## Pseudomonas aeruginosa pilP (Type IV pilus inner membrane component PilP) [G3XCX7]

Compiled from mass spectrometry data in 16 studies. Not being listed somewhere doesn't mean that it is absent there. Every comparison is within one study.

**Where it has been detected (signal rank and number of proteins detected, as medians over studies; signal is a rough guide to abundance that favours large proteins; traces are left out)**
* intracellular in epithelial cells (Pseudomonas aeruginosa with Homo sapiens)  #670 of 4200 (1 study)
* cultured cells  #930 of 2800 (13 studies, middle half 780 to 1400)
* cultured cells (Pseudomonas aeruginosa with Pseudomonas phage phiKZ)  #1000 of 3000 (2 studies, 840 to 1200)
* cultured cells (Pseudomonas aeruginosa with Achromobacter xylosoxidans)  #560 of 840 (1 study)
* cultured cells (Pseudomonas aeruginosa with Pseudomonas phage WCHPA-P1)  #1500 of 3400 (1 study)

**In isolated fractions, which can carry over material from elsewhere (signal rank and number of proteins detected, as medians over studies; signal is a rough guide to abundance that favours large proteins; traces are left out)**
* cultured cells, membranes  #300 of 3600 (1 study)

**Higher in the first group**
* Pseudomonas aeruginosa clinical isolate LESB58 grown in cation-adjusted Mueller-Hinton broth | hydrogen peroxide (2 h) vs untreated 2 h control | 1.8× (n=4)
* Pseudomonas aeruginosa clinical isolate LESB58 grown in cation-adjusted Mueller-Hinton broth | carbenicillin (4 h) vs untreated 4 h control | 2.6× (n=4)
* Pseudomonas aeruginosa UCBPP-PA14 cells in MOPS minimal medium | nutrient-replete growth vs 48 h nitrogen starvation | 1.8× (n=4)

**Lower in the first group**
* Pseudomonas aeruginosa cultured in LB medium to early stationary phase | oxaborole-resistant mutant 5 vs wild type | 2.4× (n=4)
* Pseudomonas aeruginosa cultured in LB medium to early stationary phase | oxaborole-resistant mutant 10 vs wild type | 2.3× (n=4)
* Pseudomonas aeruginosa cultured in LB medium to early stationary phase | oxaborole-resistant mutant 11 vs wild type | 1.8× (n=4)